ung (Uracil-DNA glycosylase) in Proteus mirabilis

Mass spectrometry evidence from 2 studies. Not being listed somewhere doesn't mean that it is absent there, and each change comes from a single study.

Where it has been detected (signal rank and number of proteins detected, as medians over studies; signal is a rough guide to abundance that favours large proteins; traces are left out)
cultured cells | #540 of 1700 (1 study)
biofilm (Proteus mirabilis with Enterococcus faecalis) | #1200 of 5000 (1 study)
biofilm (Proteus mirabilis with Escherichia coli) | #1300 of 5300 (1 study)
biofilm (Proteus mirabilis with Escherichia coli with Enterococcus faecalis) | #1400 of 5700 (1 study)